**Caenorhabditis elegans C33A12.3 (UPF0462 protein C4orf33 homolog)**

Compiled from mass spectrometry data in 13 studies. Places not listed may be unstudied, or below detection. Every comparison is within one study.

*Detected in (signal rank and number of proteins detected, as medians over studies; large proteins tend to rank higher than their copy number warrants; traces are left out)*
- whole animal  no. 2100 of 4100 (2 studies, 1400 to 2700)
- whole organism  no. 2300 of 5100 (3 studies, 1800 to 2500)
- dauer larva  no. 2000 of 3100 (1 study)
- larva  no. 2200 of 3300 (1 study)
- young adult  no. 2700 of 4900 (1 study)
- whole body  no. 3100 of 5100 (3 studies, 2700 to 3300)

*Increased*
- UV-B (60 mJ/cm2, 6 h) vs mock treatment — whole L1 larvae of Caenorhabditis elegans (wild type N2) — 1.6-fold (n=5)
- UV-B (60 mJ/cm2, 6 h) vs mock treatment — whole L1 larvae of Caenorhabditis elegans lin-52(n771) mutants — 1.7-fold (n=5)
- day 6 vs day 0, wild type — insoluble protein aggregates from Caenorhabditis elegans — 2.5-fold (n=3)
- 200 µg/mL silica nanoparticles vs water mock control — whole 4-day-old adult Caenorhabditis elegans EG1285 unc-47p::GFP GABAergic reporter worms — 2.7-fold (n=6)